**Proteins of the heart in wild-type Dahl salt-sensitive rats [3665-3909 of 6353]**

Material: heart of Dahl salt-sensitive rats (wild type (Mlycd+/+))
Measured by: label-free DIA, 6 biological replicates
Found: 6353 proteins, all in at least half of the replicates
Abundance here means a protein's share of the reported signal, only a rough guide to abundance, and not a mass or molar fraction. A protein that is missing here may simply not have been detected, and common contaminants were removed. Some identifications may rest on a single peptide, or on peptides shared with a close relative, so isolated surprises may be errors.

| rank | gene name | accession | amount (ppm) | found in |
| --- | --- | --- | --- | --- |
| 3665 | Sra1 | Q6QGW5 | 5.7 | 6/6 |
| 3666 | Eif1 | A0A8I6AB39 | 5.7 | 6/6 |
| 3667 | Fyttd1 | Q7TQ84 | 5.7 | 6/6 |
| 3668 | Slc44a1 | Q8VII6 | 5.7 | 5/6 |
| 3669 | Dhx30 | Q5BJS0 | 5.7 | 6/6 |
| 3670 | Oma1 | D3ZS74 | 5.7 | 6/6 |
| 3671 | Sf3a2 | Q6AXT8 | 5.7 | 6/6 |
| 3672 | Tspan8 | O55158 | 5.7 | 6/6 |
| 3673 | Plod3 | Q5U367 | 5.7 | 6/6 |
| 3674 | Smarcb1 | A0A8J8YH81 | 5.7 | 5/6 |
| 3675 | Rbm22 | Q4V7D7 | 5.7 | 6/6 |
| 3676 | Pex10 | D3ZC81 | 5.7 | 6/6 |
| 3677 | Nrm | Q6MG14 | 5.7 | 6/6 |
| 3678 | Rps6ka5 | A0A8I6A7D1 | 5.7 | 6/6 |
| 3679 | Bltp3a | A0A8I6A3T8 | 5.7 | 6/6 |
| 3680 | Camsap1 | D3Z8E6 | 5.7 | 6/6 |
| 3681 | Ntn1 | Q924Z9 | 5.7 | 6/6 |
| 3682 | Ciapin1 | Q5XID1 | 5.7 | 6/6 |
| 3683 | Ralbp1 | Q62796 | 5.7 | 6/6 |
| 3684 | Commd10 | Q68FS9 | 5.7 | 6/6 |
| 3685 | Cnnm3 | D4ACK7 | 5.7 | 6/6 |
| 3686 | Ptpn23 | O88902 | 5.7 | 6/6 |
| 3687 | Cd151 | Q9QZA6 | 5.6 | 6/6 |
| 3688 | Nup50 | O08587 | 5.6 | 6/6 |
| 3689 | Cript | Q792Q4 | 5.6 | 6/6 |
| 3690 | Nolc1 | P41777 | 5.6 | 6/6 |
| 3691 | Tial1 | Q5BJN3 | 5.6 | 6/6 |
| 3692 | Dnajc13 | A0A8I6AFJ7 | 5.6 | 6/6 |
| 3693 | Synrg | Q9JKC9 | 5.6 | 6/6 |
| 3694 | Atrn | Q99J86 | 5.6 | 6/6 |
| 3695 | Nup88 | O08658 | 5.6 | 6/6 |
| 3696 | Q4QQS7 | Q4QQS7 | 5.6 | 6/6 |
| 3697 | Ctbs | Q01460 | 5.6 | 6/6 |
| 3698 | Arhgef2 | Q5FVC2 | 5.6 | 6/6 |
| 3699 | Sec62 | Q7TP42 | 5.6 | 6/6 |
| 3700 | Parp12 | D4A3V3 | 5.6 | 6/6 |
| 3701 | Kank1 | A0A8I6AL84 | 5.6 | 6/6 |
| 3702 | Dock11 | F1LQ91 | 5.6 | 6/6 |
| 3703 | Plekha5 | E9PTG5 | 5.6 | 6/6 |
| 3704 | Pik3cg | D3ZFJ0 | 5.6 | 6/6 |
| 3705 | Magi3 | Q9JK71 | 5.6 | 6/6 |
| 3706 | Micos10 | B2RYW8 | 5.6 | 6/6 |
| 3707 | Arhgef17 | A0A0G2JXT9 | 5.6 | 6/6 |
| 3708 | Arvcf | B4F7F3 | 5.6 | 6/6 |
| 3709 | Aspscr1 | A0A8I6A665 | 5.6 | 6/6 |
| 3710 | A0A8I6APP3 | A0A8I6APP3 | 5.6 | 6/6 |
| 3711 | Mfsd6 | D3ZCJ3 | 5.6 | 6/6 |
| 3712 | Psme1-ps1 | A0A0G2JVP9 | 5.6 | 6/6 |
| 3713 | Degs1 | Q5XIF5 | 5.6 | 6/6 |
| 3714 | Plod2 | Q811A3 | 5.6 | 6/6 |
| 3715 | Lsm2 | A0A0G2K8Q7 | 5.5 | 6/6 |
| 3716 | Rps26 | P62856 | 5.5 | 6/6 |
| 3717 | Gap43 | P07936 | 5.5 | 6/6 |
| 3718 | Pdpk1 | O55173 | 5.5 | 6/6 |
| 3719 | Herc4 | Q5PQN1 | 5.5 | 6/6 |
| 3720 | Pag1 | Q9JM80 | 5.5 | 5/6 |
| 3721 | Rangrf | D3ZMP9 | 5.5 | 6/6 |
| 3722 | Cdk4 | P35426 | 5.5 | 6/6 |
| 3723 | Dennd10 | F1LNS2 | 5.5 | 6/6 |
| 3724 | Flcn | Q76JQ2 | 5.5 | 6/6 |
| 3725 | A0A8I6ASM9 | A0A8I6ASM9 | 5.5 | 6/6 |
| 3726 | Gabarapl2 | P60522 | 5.5 | 6/6 |
| 3727 | Cnot1 | G3V7M0 | 5.5 | 6/6 |
| 3728 | Nup107 | P52590 | 5.5 | 6/6 |
| 3729 | Eml4 | A0A0G2K2Z0 | 5.5 | 6/6 |
| 3730 | P33monox | Q5U2R6 | 5.5 | 6/6 |
| 3731 | Armc8 | F1M943 | 5.5 | 6/6 |
| 3732 | Ptgs1 | Q63921 | 5.5 | 6/6 |
| 3733 | Fkbp8 | Q3B7U9 | 5.5 | 6/6 |
| 3734 | Selenop | P25236 | 5.5 | 6/6 |
| 3735 | Mvd | Q62967 | 5.5 | 6/6 |
| 3736 | Vps13d | A0A8I6GHP9 | 5.5 | 6/6 |
| 3737 | Synj1 | Q62910 | 5.5 | 6/6 |
| 3738 | Fam32a | B2RYG1 | 5.5 | 6/6 |
| 3739 | Ifit2 | Q4V8H9 | 5.5 | 6/6 |
| 3740 | Tbcc | B2GUZ7 | 5.5 | 6/6 |
| 3741 | Urod | P32362 | 5.5 | 6/6 |
| 3742 | Calcoco1 | Q66HR5 | 5.5 | 6/6 |
| 3743 | Fam91a1 | B2RYP3 | 5.5 | 5/6 |
| 3744 | Vwa1 | Q642A6 | 5.5 | 6/6 |
| 3745 | Plekhf1 | Q68FU1 | 5.5 | 6/6 |
| 3746 | Q3ZAU6 | Q3ZAU6 | 5.5 | 6/6 |
| 3747 | C1qb | P31721 | 5.4 | 6/6 |
| 3748 | Ppig | O55035 | 5.4 | 6/6 |
| 3749 | Slc2a1 | P11167 | 5.4 | 6/6 |
| 3750 | Ccdc115 | B2GV96 | 5.4 | 6/6 |
| 3751 | Ncstn | Q8CGU6 | 5.4 | 6/6 |
| 3752 | Phykpl | A0A8J8XD81 | 5.4 | 6/6 |
| 3753 | Pip4k2a | Q9R0I8 | 5.4 | 6/6 |
| 3754 | Snrpf | D4AAT4 | 5.4 | 6/6 |
| 3755 | A0A8I5ZTR2 | A0A8I5ZTR2 | 5.4 | 6/6 |
| 3756 | Afg2a | A0A8I6A2A6 | 5.4 | 6/6 |
| 3757 | Sdhaf3 | Q6TUF2 | 5.4 | 6/6 |
| 3758 | Slc25a40 | Q498U3 | 5.4 | 6/6 |
| 3759 | Myot | M0RCF7 | 5.4 | 6/6 |
| 3760 | Rbm3 | Q925G0 | 5.4 | 6/6 |
| 3761 | Metap1 | D3ZE72 | 5.4 | 6/6 |
| 3762 | Cbl | A0A8I6G3R2 | 5.4 | 6/6 |
| 3763 | Slc25a21 | Q99JD3 | 5.4 | 6/6 |
| 3764 | Fen1 | Q5XIP6 | 5.4 | 6/6 |
| 3765 | Hexa | Q641X3 | 5.4 | 6/6 |
| 3766 | A0A8I6A3C3 | A0A8I6A3C3 | 5.4 | 6/6 |
| 3767 | Src | Q9WUD9 | 5.4 | 6/6 |
| 3768 | Ampd2 | Q02356 | 5.4 | 6/6 |
| 3769 | Dhrsx | A0A8J8YGQ6 | 5.4 | 6/6 |
| 3770 | Lsm6 | D3ZG07 | 5.4 | 6/6 |
| 3771 | Kcnj5 | P48548 | 5.4 | 6/6 |
| 3772 | Csnk1e | Q9JJ76 | 5.3 | 6/6 |
| 3773 | Tgfb1i1 | Q99PD6 | 5.3 | 6/6 |
| 3774 | Gbp5 | F1M9F6 | 5.3 | 6/6 |
| 3775 | Usp28 | D3ZJ96 | 5.3 | 6/6 |
| 3776 | Cstf1 | Q5BJQ6 | 5.3 | 6/6 |
| 3777 | ABRAXAS1 | Q5I0F1 | 5.3 | 6/6 |
| 3778 | Adcy6 | Q03343 | 5.3 | 6/6 |
| 3779 | Immp1l | D3ZWF3 | 5.3 | 6/6 |
| 3780 | Dpp9 | A0A8I6GBE0 | 5.3 | 6/6 |
| 3781 | Phldb2 | D4A779 | 5.3 | 6/6 |
| 3782 | Sec24a | D3ZZA8 | 5.3 | 6/6 |
| 3783 | Pum1 | D3Z8L5 | 5.3 | 6/6 |
| 3784 | Llgl2 | A0A8I5Y153 | 5.3 | 6/6 |
| 3785 | Paf1 | Q4V886 | 5.3 | 6/6 |
| 3786 | A0A0U1RS29 | A0A0U1RS29 | 5.3 | 6/6 |
| 3787 | Dmtn | A0A8I5ZXT2 | 5.3 | 6/6 |
| 3788 | Rilpl1 | D3ZUQ0 | 5.3 | 6/6 |
| 3789 | Chmp4c | Q569C1 | 5.3 | 6/6 |
| 3790 | Gosr1 | Q62931 | 5.3 | 6/6 |
| 3791 | Tprkb | Q5PQR8 | 5.3 | 6/6 |
| 3792 | Nup43 | B0BNB5 | 5.3 | 6/6 |
| 3793 | A0A8J8XVI1 | A0A8J8XVI1 | 5.3 | 6/6 |
| 3794 | A0A8I6A9Y1 | A0A8I6A9Y1 | 5.3 | 6/6 |
| 3795 | Mprip | Q9ERE6 | 5.3 | 6/6 |
| 3796 | Abra | Q8K4K7 | 5.3 | 6/6 |
| 3797 | Rsrc2 | Q5PQR4 | 5.3 | 6/6 |
| 3798 | Ctss | Q02765 | 5.3 | 6/6 |
| 3799 | Ltbp1 | Q00918 | 5.3 | 6/6 |
| 3800 | Tbc1d15 | F7EZ89 | 5.3 | 6/6 |
| 3801 | Tmed7 | D3ZTX0 | 5.3 | 6/6 |
| 3802 | Ube3c | D3ZHB7 | 5.3 | 6/6 |
| 3803 | Cd14 | Q63691 | 5.3 | 6/6 |
| 3804 | Il6st | P40190 | 5.3 | 6/6 |
| 3805 | Polr2a | D4A5A6 | 5.3 | 6/6 |
| 3806 | Nsun4 | D4A099 | 5.2 | 6/6 |
| 3807 | Arfgef2 | Q7TSU1 | 5.2 | 6/6 |
| 3808 | Cdk5 | Q03114 | 5.2 | 6/6 |
| 3809 | Mapk12 | Q63538 | 5.2 | 6/6 |
| 3810 | D3ZCB3 | D3ZCB3 | 5.2 | 5/6 |
| 3811 | D3ZR63 | D3ZR63 | 5.2 | 6/6 |
| 3812 | Cox16 | D3Z8B0 | 5.2 | 6/6 |
| 3813 | Adgrf5 | Q9WVT0 | 5.2 | 6/6 |
| 3814 | Cadm3 | Q1WIM3 | 5.2 | 6/6 |
| 3815 | Cfi | Q9WUW3 | 5.2 | 6/6 |
| 3816 | Tk2 | D3ZGQ2 | 5.2 | 6/6 |
| 3817 | Proc | P31394 | 5.2 | 6/6 |
| 3818 | Smap1 | A0A8I6AHW7 | 5.2 | 6/6 |
| 3819 | A0A8I6A1V1 | A0A8I6A1V1 | 5.2 | 6/6 |
| 3820 | Cdkn2c | Q8R5G4 | 5.2 | 6/6 |
| 3821 | Ranbp10 | D3Z7Z5 | 5.2 | 6/6 |
| 3822 | Tbcel | Q5PQJ7 | 5.2 | 6/6 |
| 3823 | Abi3 | Q6AYC6 | 5.2 | 6/6 |
| 3824 | Hnrnpll | D4A3E1 | 5.2 | 6/6 |
| 3825 | Dap | Q9QX67 | 5.2 | 6/6 |
| 3826 | Inpp5j | Q9JMC1 | 5.2 | 6/6 |
| 3827 | Psip1 | Q812D1 | 5.2 | 6/6 |
| 3828 | Smim13 | D3ZR35 | 5.2 | 6/6 |
| 3829 | Mettl15 | F7F172 | 5.2 | 6/6 |
| 3830 | Tatdn3 | M0R5U3 | 5.2 | 6/6 |
| 3831 | Emc3 | Q5U2V8 | 5.2 | 6/6 |
| 3832 | Pggt1b | P53610 | 5.2 | 6/6 |
| 3833 | Reps1 | A0A8I6GJC5 | 5.2 | 6/6 |
| 3834 | Rdh11 | Q6TUD3 | 5.2 | 6/6 |
| 3835 | A1XIQ3 | A1XIQ3 | 5.2 | 6/6 |
| 3836 | Nectin2 | Q5FVC5 | 5.2 | 6/6 |
| 3837 | D3ZC54 | D3ZC54 | 5.2 | 6/6 |
| 3838 | Utp14a | A0A8I5ZJ69 | 5.2 | 6/6 |
| 3839 | Pds5a | A4L9P7 | 5.1 | 6/6 |
| 3840 | Rbks | A0A8I6G4T5 | 5.1 | 6/6 |
| 3841 | Irf2bpl | Q5EIC4 | 5.1 | 6/6 |
| 3842 | Egflam | B4F785 | 5.1 | 6/6 |
| 3843 | A0A8I6A193 | A0A8I6A193 | 5.1 | 6/6 |
| 3844 | Khnyn | D3Z8M3 | 5.1 | 6/6 |
| 3845 | Arih1 | D3ZXL1 | 5.1 | 6/6 |
| 3846 | Xrcc5 | G3V817 | 5.1 | 6/6 |
| 3847 | Cnn1 | Q08290 | 5.1 | 6/6 |
| 3848 | Fam3c | Q810F4 | 5.1 | 6/6 |
| 3849 | Htra1 | Q9QZK5 | 5.1 | 6/6 |
| 3850 | Trappc1 | Q2KMM2 | 5.1 | 6/6 |
| 3851 | Dis3 | F7EPZ4 | 5.1 | 6/6 |
| 3852 | Lipt2 | D3Z9Z2 | 5.1 | 6/6 |
| 3853 | Arhgef15 | A0A0G2JTU0 | 5.1 | 6/6 |
| 3854 | Pank2 | F1LT70 | 5.1 | 6/6 |
| 3855 | Coa8 | Q32Q90 | 5.1 | 6/6 |
| 3856 | Pawr | Q62627 | 5.1 | 6/6 |
| 3857 | Pgs1 | D4A5W8 | 5.1 | 6/6 |
| 3858 | F7EYG9 | F7EYG9 | 5.1 | 6/6 |
| 3859 | Plxnd1 | D4AA77 | 5.1 | 6/6 |
| 3860 | Cdk16 | Q63686 | 5.1 | 6/6 |
| 3861 | Pon2 | Q6AXM8 | 5.1 | 6/6 |
| 3862 | Ufsp2 | Q5XIB4 | 5.1 | 6/6 |
| 3863 | Tcaim | P0DKR2 | 5 | 6/6 |
| 3864 | Stard10 | Q5BJN1 | 5 | 6/6 |
| 3865 | Rab23 | D3ZRM5 | 5 | 6/6 |
| 3866 | Map4k4 | A0A8I5ZLV4 | 5 | 6/6 |
| 3867 | Ikbkg | Q6TMG5 | 5 | 6/6 |
| 3868 | Dus3l | Q3KRC5 | 5 | 6/6 |
| 3869 | Ankrd50 | F1LWB9 | 5 | 6/6 |
| 3870 | A0A8I6AWD6 | A0A8I6AWD6 | 5 | 6/6 |
| 3871 | Cfap36 | Q4V8E4 | 5 | 6/6 |
| 3872 | Rab8b | P70550 | 5 | 6/6 |
| 3873 | Tcp11l2 | Q568Z0 | 5 | 6/6 |
| 3874 | Gtf2f1 | Q6AY96 | 5 | 6/6 |
| 3875 | Htatsf1 | D4A997 | 5 | 6/6 |
| 3876 | Ube4a | Q6P7A2 | 5 | 6/6 |
| 3877 | Wdr44 | Q9R037 | 5 | 6/6 |
| 3878 | Rab4b | P51146 | 5 | 6/6 |
| 3879 | Larp1 | A0A8I6GJC3 | 5 | 6/6 |
| 3880 | Gpld1 | Q8R2H5 | 5 | 6/6 |
| 3881 | Vrk1 | A0A8I5XW39 | 5 | 6/6 |
| 3882 | Tp53i11 | B3DMA0 | 5 | 6/6 |
| 3883 | Pofut2 | D3ZUN5 | 5 | 6/6 |
| 3884 | Polr2f | O88828 | 5 | 6/6 |
| 3885 | Fgl2 | G3V7P2 | 5 | 6/6 |
| 3886 | Dpy30 | Q8K3E7 | 5 | 6/6 |
| 3887 | Rabep2 | Q62835 | 5 | 6/6 |
| 3888 | Bag5 | Q5QJC9 | 5 | 6/6 |
| 3889 | Tmem69 | B1WBX2 | 5 | 6/6 |
| 3890 | Arl6ip6 | Q68FV2 | 5 | 6/6 |
| 3891 | Hyal2 | Q9Z2Q3 | 5 | 4/6 |
| 3892 | Ttc19 | D4A6D7 | 5 | 6/6 |
| 3893 | Dnajc2 | Q7TQ20 | 5 | 6/6 |
| 3894 | Gnpda2 | B5DEZ6 | 5 | 6/6 |
| 3895 | Rai14 | Q5U312 | 5 | 6/6 |
| 3896 | Naa25 | Q6QI44 | 5 | 6/6 |
| 3897 | Cgn | A0A8I6A4L9 | 5 | 6/6 |
| 3898 | Ddrgk1 | D3ZAS9 | 5 | 6/6 |
| 3899 | Cd93 | Q9ET61 | 5 | 6/6 |
| 3900 | Tab1 | A0A0U1RRU5 | 5 | 6/6 |
| 3901 | Sipa1l2 | Q5JCS6 | 5 | 6/6 |
| 3902 | Stk25 | Q6V9V9 | 5 | 6/6 |
| 3903 | Lcmt1 | Q6P4Z6 | 5 | 6/6 |
| 3904 | Slc15a4 | O09014 | 4.9 | 6/6 |
| 3905 | Phactr2 | P62025 | 4.9 | 6/6 |
| 3906 | Sema6a | D3ZAX7 | 4.9 | 4/6 |
| 3907 | Tbc1d23 | D4AAH9 | 4.9 | 6/6 |
| 3908 | Zc3h14 | Q7TMD5 | 4.9 | 6/6 |
| 3909 | Elmod2 | D3ZNV6 | 4.9 | 6/6 |